**Mus musculus Acrosomal protein KIAA1210 (Kiaa1210)**

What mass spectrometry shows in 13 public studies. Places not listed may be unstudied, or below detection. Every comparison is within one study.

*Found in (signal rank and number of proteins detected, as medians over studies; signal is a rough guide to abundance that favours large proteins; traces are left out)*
• testis: rank 290 of 5500 (8 studies, middle half 220 to 410)
• cortical GFP-negative cells: rank 1200 of 4700 (1 study)
• round spermatids: rank 2100 of 6100 (2 studies, 950 to 3200)
• spermatocytes: rank 4100 of 7000 (1 study)

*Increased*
• round spermatids vs late diplotene spermatocytes — sorted male germ cells from mouse testis — 2.8x (n=3)
• zygotene vs leptotene spermatocytes — sorted male germ cells from mouse testis — 1.8x (n=3)
• early diplotene vs late pachytene spermatocytes — sorted male germ cells from mouse testis — 2.4x (n=3)
• NHWD870 (4 mg/kg, 3 weeks) vs untreated — testis of six-week-old male C57 mice — 1.3x (n=3)

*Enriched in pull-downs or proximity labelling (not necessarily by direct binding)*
• APEX2 labeling vs APEX2-negative control — streptavidin pull-downs from striatum of adult mice with APEX2 expressed in dopaminergic neurons — quantified only in Str APEX2 (n=4)